Gallus gallus NAV1, AAA domain-containing protein

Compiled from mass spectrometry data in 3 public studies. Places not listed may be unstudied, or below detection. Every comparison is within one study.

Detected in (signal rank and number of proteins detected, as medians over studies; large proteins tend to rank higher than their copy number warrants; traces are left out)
midbrain	rank 3500 of 5800 (1 study)
chondrogenic micromass culture	rank 3900 of 5900 (1 study)

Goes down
chondrogenic micromass cultures from chicken embryonic limb bud chondroprogenitor cells; day 15 vs day 1 of chondrogenic culture: 1.9x (n=3)
chondrogenic micromass cultures from chicken embryonic limb bud chondroprogenitor cells; day 6 vs day 1 of chondrogenic culture: 1.8x (n=3)

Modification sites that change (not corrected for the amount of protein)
S1097 phosphorylation (A0A3Q2U9T6): chicken embryos (blastoderm); diapause (cold storage at 16 °C for about a week) vs fresh: 1.4x higher (n=3)
S614 phosphorylation (A0A3Q2U9T6): chicken embryos (blastoderm); 4 h incubation at 37.8 °C vs diapause: 1.3x higher (n=3)